TG 16:1_16:1_18:1

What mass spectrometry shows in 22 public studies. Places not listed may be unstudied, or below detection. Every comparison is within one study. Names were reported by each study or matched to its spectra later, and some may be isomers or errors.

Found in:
  left ventricle (Homo sapiens) | 2 studies
  ear skin (Mus musculus) | 2 studies
  right ventricle (Ovis aries) | 2 studies
  whole organism (Caenorhabditis elegans) | 1 study
  Angus cells (Canis lupus familiaris) | 1 study
  CMT27 cells (Canis lupus familiaris) | 1 study
  OSA8 cells (Canis lupus familiaris) | 1 study
  Tyler1 cells (Canis lupus familiaris) | 1 study
  head (Drosophila melanogaster) | 1 study
  HEK293 cells (Homo sapiens) | 1 study
  bone (Homo sapiens) | 1 study
  HCT116 spheroids (Homo sapiens) | 1 study
  HT-29 spheroids (Homo sapiens) | 1 study
  MIA PaCa-2 cells (Homo sapiens) | 1 study
  blood plasma (Homo sapiens) | 1 study
  Hep3B cells (Homo sapiens) | 1 study
  adipocyte spheroids (Homo sapiens) | 1 study
  white adipose tissue (Homo sapiens) | 1 study
  C2C12 cells (Mus musculus) | 1 study
  heart (Mus musculus) | 1 study
  blood plasma (Mus musculus) | 1 study
  blood serum (Mus musculus) | 1 study
  liver (Mus musculus) | 1 study
  lung (Mus musculus) | 1 study
  lung (Mus musculus with Mycobacterium tuberculosis) | 1 study
  mPDAC1 cells (Mus musculus) | 1 study
  pancreatic cancer cells (Mus musculus) | 1 study
  bone marrow-derived macrophages (Mus musculus) | 1 study
  perigonadal white adipose tissue (Mus musculus) | 1 study

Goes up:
  bone marrow-derived macrophages from mice; LPS plus IFNγ vs untreated: 29× (n=4)
  mouse mPDAC1 pancreatic cancer cells cultured in TIFM (tumor interstitial fluid medium); tung oil-BSA vs fatty acid-free BSA, cells in TIFM: 1.7× (n=3)
  right ventricle heart tissue of near-term fetal and newborn sheep; newborn (day of birth) vs near-term fetus (gestational day 142): 2.5× (n=7)
  primary human subcutaneous white preadipocytes expanded in culture and differentiated into adipocytes; 3 days after induction of differentiation vs preadipocytes: 13× (n=3)
  whole Caenorhabditis elegans worms fed RNAi bacteria; tif-IA RNAi vs control RNAi, day 12 of adulthood: 1.9× (n=5)

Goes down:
  blood plasma of adult male FVB/N mice; swim training (4 weeks) vs non-swimming: 1.8× (n=6)
  serum of adult male C57BL/6 mice; high-fat diet vs chow diet, both with plain water: 1.6× (n=11)
  ear skin of mice at 8 weeks of age; Spade vs wild type at 8 weeks: 1.6× (n=4)
  ear skin of mice at 10 weeks of age; Spade vs wild type at 10 weeks: 2.7× (n=3)
  lung of adult female BALB/c mice; 12 weeks after Mycobacterium tuberculosis infection vs uninfected: 2.1× (n=5)
  KrasG12D; Trp53-null mouse pancreatic ductal adenocarcinoma cells (mPDAC1) cultured in TIFM; lipid-depleted vs lipid-replete serum, in TIFM: 3.4× (n=3)
  KrasG12D; Trp53-null mouse pancreatic ductal adenocarcinoma cells (mPDAC1) cultured in TIFM supplemented with 1.149 mM arginine; lipid-depleted vs lipid-replete serum, in TIFM + arginine: 1.9× (n=3)
  whole Caenorhabditis elegans worms fed RNAi bacteria; day 12 vs day 2 of adulthood, control RNAi: 1.9× (n=5)